## Sus scrofa TMA16, Translation machinery-associated protein 16 [A0A4X1TTF1]

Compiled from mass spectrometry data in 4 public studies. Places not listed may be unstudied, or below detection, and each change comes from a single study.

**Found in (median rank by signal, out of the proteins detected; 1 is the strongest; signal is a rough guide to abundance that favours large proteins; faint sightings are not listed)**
granulosa cells	#670 of 4300 (1 study)
pancreas	#3300 of 6900 (1 study)
anterior pituitary cells	#3400 of 6400 (1 study)
pancreatic ductal organoids	#4100 of 8300 (1 study)